Canis lupus Septin 9 (SEPTIN9)

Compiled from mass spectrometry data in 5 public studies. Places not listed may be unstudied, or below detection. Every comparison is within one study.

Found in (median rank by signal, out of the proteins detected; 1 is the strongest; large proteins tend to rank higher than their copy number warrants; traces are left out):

• mammary tumor; no. 6 of 2000 (1 study)
• endothelial colony-forming cells; no. 610 of 7200 (1 study)
• MDCK cells (Canis lupus familiaris with Influenza A virus); no. 540 of 1300 (1 study)
• SI-6 cells (Canis lupus familiaris with Influenza A virus); no. 560 of 1300 (1 study)

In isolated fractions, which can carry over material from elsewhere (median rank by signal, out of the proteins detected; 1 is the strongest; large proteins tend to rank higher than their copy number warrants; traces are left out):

• dog uterine stromal cells, extracellular vesicles; no. 480 of 2200 (1 study)
• jejunum, mucus; no. 900 of 3500 (1 study)
• distal colon, mucus; no. 930 of 3600 (1 study)